Gallus gallus EIF3F – Eukaryotic translation initiation factor 3 subunit F

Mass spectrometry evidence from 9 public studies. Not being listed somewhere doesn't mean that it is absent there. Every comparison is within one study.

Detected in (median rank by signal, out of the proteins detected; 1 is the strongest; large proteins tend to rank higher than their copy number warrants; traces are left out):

  chondrogenic micromass culture  no. 450 of 5900 (1 study)
  DT40 cells  no. 460 of 5100 (2 studies, 330 to 580)
  midbrain  no. 530 of 5800 (1 study)
  brain  no. 1100 of 6300 (1 study)
  liver  no. 790 of 3300 (2 studies, 440 to 1100)
  bursa of Fabricius (Gallus gallus with Reticuloendotheliosis virus)  no. 1200 of 5600 (1 study)
  skeletal muscle  no. 580 of 1000 (1 study)
  embryonic fibroblasts  no. 900 of 2300 (1 study)